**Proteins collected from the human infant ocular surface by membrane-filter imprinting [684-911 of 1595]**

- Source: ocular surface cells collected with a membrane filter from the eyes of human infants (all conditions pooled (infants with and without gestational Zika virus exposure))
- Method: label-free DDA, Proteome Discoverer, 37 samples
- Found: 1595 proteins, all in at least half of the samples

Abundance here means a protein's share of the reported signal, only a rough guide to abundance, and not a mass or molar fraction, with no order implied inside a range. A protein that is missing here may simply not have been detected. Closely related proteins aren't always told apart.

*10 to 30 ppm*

| gene | name |
| --- | --- |
| A2ML1 | Alpha-2-macroglobulin-like protein 1 |
| ACADVL | Very long-chain specific acyl-CoA dehydrogenase, mitochondrial |
| ACAT2 | Acetyl-CoA acetyltransferase, cytosolic |
| ACTN1 | Alpha-actinin-1 |
| ACTR1A | Alpha-centractin |
| AKR1B1 | Aldo-keto reductase family 1 member B1 |
| ALAD | Delta-aminolevulinic acid dehydratase |
| AP1G1 | AP-1 complex subunit gamma-1 |
| APCS | Serum amyloid P-component |
| ARCN1 | Coatomer subunit delta |
| ARPC1A | Actin-related protein 2/3 complex subunit 1A |
| ARPC5L | Actin-related protein 2/3 complex subunit 5-like protein |
| ATOX1 | Copper transport protein ATOX1 |
| ATP5MG | ATP synthase F(0) complex subunit g, mitochondrial |
| ATP5PB | ATP synthase peripheral stalk subunit b, mitochondrial |
| ATP5PD | ATP synthase peripheral stalk subunit d, mitochondrial |
| ATP6V1E1 | V-type proton ATPase subunit E 1 |
| ATP6V1G1 | V-type proton ATPase subunit G 1 |
| BAG1 | BAG family molecular chaperone regulator 1 |
| BANF1 | Barrier-to-autointegration factor |
| BASP1 | Brain acid soluble protein 1 |
| BCAS1 | Breast carcinoma-amplified sequence 1 |
| BID | BH3-interacting domain death agonist |
| BLMH | Bleomycin hydrolase |
| BOLA2 | BolA-like protein 2 |
| BPNT1 | 3'(2'),5'-bisphosphate nucleotidase 1 |
| C1QB | Complement C1q subcomponent subunit B |
| C1R | Isoform of P00736, Complement C1r subcomponent |
| C8B | Complement component C8 beta chain |
| C9 | Complement component C9 |
| CA13 | Carbonic anhydrase 13 |
| CAPN13 | Calpain-13 |
| CAPNS2 | Calpain small subunit 2 |
| CASP3 | Caspase-3 |
| CBR3 | Carbonyl reductase [NADPH] 3 |
| CD5L | CD5 antigen-like |
| CHMP1B | Charged multivesicular body protein 1b |
| CIB1 | Calcium and integrin-binding protein 1 |
| CKMT1A | Creatine kinase U-type, mitochondrial |
| CLTB | Clathrin light chain B |
| CNN2 | Calponin-2 |
| COPG1 | Coatomer subunit gamma-1 |
| COX6B1 | Cytochrome c oxidase subunit 6B1 |
| COX6C | Cytochrome c oxidase subunit 6C |
| COX7A2 | Cytochrome c oxidase subunit 7A2, mitochondrial |
| CPNE1 | Copine-1 |
| CRABP2 | Cellular retinoic acid-binding protein 2 |
| CSDE1 | Cold shock domain-containing protein E1 |
| CTNNA1 | Catenin alpha-1 |
| CTSL | Procathepsin L |
| CUL4B | Cullin-4B |
| CUTA | Protein CutA |
| CYRIB | CYFIP-related Rac1 interactor B |
| DARS1 | Aspartate--tRNA ligase, cytoplasmic |
| DDAH2 | Putative hydrolase DDAH2 |
| DDB1 | DNA damage-binding protein 1 |
| DDI2 | Protein DDI1 homolog 2 |
| DDX39B | Spliceosome RNA helicase DDX39B |
| DECR1 | 2,4-dienoyl-CoA reductase [(3E)-enoyl-CoA-producing], mitochondrial |
| DNAJC3 | DnaJ homolog subfamily C member 3 |
| DNPEP | Aspartyl aminopeptidase |
| DNPH1 | 5-hydroxymethyl-dUMP N-hydrolase |
| DSG1 | Desmoglein-1 |
| DYNLRB1 | Dynein light chain roadblock-type 1 |
| ECHS1 | Enoyl-CoA hydratase, mitochondrial |
| EHD1 | EH domain-containing protein 1 |
| EIF1 | Eukaryotic translation initiation factor 1 |
| EIF2S1 | Eukaryotic translation initiation factor 2 subunit 1 |
| EIF3A | Eukaryotic translation initiation factor 3 subunit A |
| EIF4G1 | Eukaryotic translation initiation factor 4 gamma 1 |
| ELOB | Elongin-B |
| ELOC | Elongin-C |
| EPRS1 | Bifunctional glutamate/proline--tRNA ligase |
| EPS8L1 | Epidermal growth factor receptor kinase substrate 8-like protein 1 |
| EPS8L2 | Epidermal growth factor receptor kinase substrate 8-like protein 2 |
| ERH | Enhancer of rudimentary homolog |
| ERP44 | Endoplasmic reticulum resident protein 44 |
| ETF1 | Eukaryotic peptide chain release factor subunit 1 |
| F3 | Tissue factor |
| FDPS | Farnesyl pyrophosphate synthase |
| FH | Fumarate hydratase, mitochondrial |
| GDI1 | Rab GDP dissociation inhibitor alpha |
| GIPC1 | PDZ domain-containing protein GIPC1 |
| GM2A | Ganglioside GM2 activator |
| GMFB | Glia maturation factor beta |
| GMPPB | Mannose-1-phosphate guanylyltransferase catalytic subunit beta |
| GNB2 | Guanine nucleotide-binding protein G(I)/G(S)/G(T) subunit beta-2 |
| GOT2 | Aspartate aminotransferase, mitochondrial |
| GPX3 | Glutathione peroxidase 3 |
| GRB2 | Growth factor receptor-bound protein 2 |
| GSPT1 | Eukaryotic peptide chain release factor GTP-binding subunit ERF3A |
| GSTT1 | Glutathione S-transferase theta-1 |
| H2AZ2 | Histone H2A.V |
| HARS1 | Histidine--tRNA ligase, cytoplasmic |
| HEXB | Beta-hexosaminidase subunit beta |
| HMGN2 | Non-histone chromosomal protein HMG-17 |
| HNRNPA3 | Heterogeneous nuclear ribonucleoprotein A3 |
| HNRNPL | Heterogeneous nuclear ribonucleoprotein L |
| HPR | Haptoglobin-related protein |
| HRNR | Hornerin |
| HSPA9 | Stress-70 protein, mitochondrial |
| IDH2 | Isocitrate dehydrogenase [NADP], mitochondrial |
| IFI35 | Interferon-induced 35 kDa protein |
| IFIT1 | Antiviral innate immune response effector IFIT1 |
| IFIT2 | Interferon-induced protein with tetratricopeptide repeats 2 |
| IGHV3-9 | Immunoglobulin heavy variable 3-9 |
| IGHV3OR16-12 | Protein IGHV3OR16-12 |
| IGKV1-16 | Immunoglobulin kappa variable 1-16 |
| IL18 | Interleukin-18 |
| ILF2 | Interleukin enhancer-binding factor 2 |
| IST1 | IST1 homolog |
| ITPA | Inosine triphosphate pyrophosphatase |
| KIF5B | Kinesin-1 heavy chain |
| KPNA6 | Importin subunit alpha-7 |
| KRT17 | Keratin, type I cytoskeletal 17 |
| LGALS1 | Galectin-1 |
| LGALSL | Galectin-related protein |
| LHPP | Phospholysine phosphohistidine inorganic pyrophosphate phosphatase |
| LMNB2 | Lamin-B2 |
| MAP2K2 | Dual specificity mitogen-activated protein kinase kinase 2 |
| MAT2A | S-adenosylmethionine synthase isoform type-2 |
| MTAP | Isoform of Q13126, S-methyl-5'-thioadenosine phosphorylase |
| MYDGF | Myeloid-derived growth factor |
| MYOF | Myoferlin |
| NAPA | Alpha-soluble NSF attachment protein |
| NARS1 | Asparagine--tRNA ligase, cytoplasmic |
| NIT2 | Omega-amidase NIT2 |
| NMES1 | Normal mucosa of esophagus-specific gene 1 protein |
| OLA1 | Obg-like ATPase 1 |
| PAFAH1B3 | Platelet-activating factor acetylhydrolase IB subunit alpha1 |
| PAICS | Bifunctional phosphoribosylaminoimidazole carboxylase/phosphoribosylaminoimidazole succinocarboxamide synthetase |
| PCMT1 | Protein-L-isoaspartate(D-aspartate) O-methyltransferase |
| PDCD10 | Programmed cell death protein 10 |
| PDCD4 | Programmed cell death protein 4 |
| PFN2 | Isoform of P35080, Profilin |
| PHPT1 | 14 kDa phosphohistidine phosphatase |
| PPCS | Phosphopantothenate--cysteine ligase |
| PPP2R2A | Serine/threonine-protein phosphatase 2A 55 kDa regulatory subunit B alpha isoform |
| PRDX3 | Thioredoxin-dependent peroxide reductase, mitochondrial |
| PRPS2 | Ribose-phosphate pyrophosphokinase 2 |
| PRPSAP2 | Phosphoribosyl pyrophosphate synthase-associated protein 2 |
| PRSS8 | Prostasin |
| PSAPL1 | Proactivator polypeptide-like 1 |
| PSMC3 | Isoform of P17980, 26S protease regulatory subunit 6A |
| PSMD12 | 26S proteasome non-ATPase regulatory subunit 12 |
| PSMD13 | 26S proteasome non-ATPase regulatory subunit 13 |
| PSMD3 | 26S proteasome non-ATPase regulatory subunit 3 |
| PSMD5 | 26S proteasome non-ATPase regulatory subunit 5 |
| PSMD6 | 26S proteasome non-ATPase regulatory subunit 6 |
| PTBP1 | Polypyrimidine tract-binding protein 1 |
| PTMA | Prothymosin alpha |
| PTPRC | Receptor-type tyrosine-protein phosphatase C |
| RAB25 | Ras-related protein Rab-25 |
| RAB27B | Ras-related protein Rab-27B |
| RARS1 | Arginine--tRNA ligase, cytoplasmic |
| RBMX | RNA-binding motif protein, X chromosome |
| RDX | Radixin |
| RPL10 | Large ribosomal subunit protein uL16 |
| RPL10A | Large ribosomal subunit protein uL1 |
| RPL11 | Large ribosomal subunit protein uL5 |
| RPL14 | Large ribosomal subunit protein eL14 |
| RPL18A | Large ribosomal subunit protein eL20 |
| RPL23A | Large ribosomal subunit protein uL23 |
| RPL3 | Large ribosomal subunit protein uL3 |
| RPL30 | Large ribosomal subunit protein eL30 |
| RPL4 | Large ribosomal subunit protein uL4 |
| RPL5 | Large ribosomal subunit protein uL18 |
| RPL6 | Large ribosomal subunit protein eL6 |
| RPL7 | Large ribosomal subunit protein uL30 |
| RPN1 | Dolichyl-diphosphooligosaccharide--protein glycosyltransferase subunit 1 |
| RPS10 | Small ribosomal subunit protein eS10 |
| RPS11 | Small ribosomal subunit protein uS17 |
| RPS14 | Small ribosomal subunit protein uS11 |
| RPS2 | Small ribosomal subunit protein uS5 |
| RPS23 | Small ribosomal subunit protein uS12 |
| RPS6KA3 | Ribosomal protein S6 kinase alpha-3 |
| RPS7 | Small ribosomal subunit protein eS7 |
| RPS8 | Small ribosomal subunit protein eS8 |
| RTRAF | RNA transcription, translation and transport factor protein |
| S100A13 | Protein S100-A13 |
| SAA2-SAA4 | Protein SAA2-SAA4 |
| SAMHD1 | Deoxynucleoside triphosphate triphosphohydrolase SAMHD1 |
| SARG | Specifically androgen-regulated gene protein |
| SARS1 | Serine--tRNA ligase, cytoplasmic |
| SCARB2 | Lysosome membrane protein 2 |
| SCRN1 | Secernin-1 |
| SDHA | Succinate dehydrogenase [ubiquinone] flavoprotein subunit, mitochondrial |
| SEPTIN7 | Septin-7 |
| SEPTIN9 | Septin-9 |
| SERPINA7 | Thyroxine-binding globulin |
| SERPINB10 | Serpin B10 |
| SERPINB12 | Serpin B12 |
| SH2D4A | SH2 domain-containing protein 4A |
| SKP1 | S-phase kinase-associated protein 1 |
| SLC25A3 | Solute carrier family 25 member 3 |
| SLC6A14 | Sodium- and chloride-dependent neutral and basic amino acid transporter B(0+) |
| SLK | STE20-like serine/threonine-protein kinase |
| SPRR1A | Cornifin-A |
| SQOR | Sulfide:quinone oxidoreductase, mitochondrial |
| STEAP4 | Metalloreductase STEAP4 |
| STK26 | Serine/threonine-protein kinase 26 |
| STK39 | STE20/SPS1-related proline-alanine-rich protein kinase |
| SULT1A1 | Sulfotransferase 1A1 |
| SULT2B1 | Sulfotransferase 2B1 |
| SYNCRIP | Heterogeneous nuclear ribonucleoprotein Q |
| SYNGR2 | Synaptogyrin-2 |
| TFF3 | Trefoil factor 3 |
| TGM3 | Protein-glutamine gamma-glutamyltransferase E |
| TJP2 | Tight junction protein 2 |
| TKFC | Triokinase/FMN cyclase |
| TMED10 | Transmembrane emp24 domain-containing protein 10 |
| TMED9 | Transmembrane emp24 domain-containing protein 9 |
| TOM1 | Target of Myb1 membrane trafficking protein |
| TPPP3 | Tubulin polymerization-promoting protein family member 3 |
| TRIM29 | Tripartite motif-containing protein 29 |
| TRIP10 | Cdc42-interacting protein 4 |
| TWF2 | Twinfilin-2 |
| TXNRD1 | Thioredoxin reductase 1, cytoplasmic |
| UBA6 | Ubiquitin-like modifier-activating enzyme 6 |
| UBE2D3 | Ubiquitin-conjugating enzyme E2 D3 |
| UBE2K | Ubiquitin-conjugating enzyme E2 K |
| UBE2L6 | Ubiquitin/ISG15-conjugating enzyme E2 L6 |
| UGDH | UDP-glucose 6-dehydrogenase |
| VASP | Vasodilator-stimulated phosphoprotein |
| XPO1 | Exportin-1 |
| XRCC5 | X-ray repair cross-complementing protein 5 |
| XRCC6 | X-ray repair cross-complementing protein 6 |
| YARS1 | Tyrosine--tRNA ligase, cytoplasmic |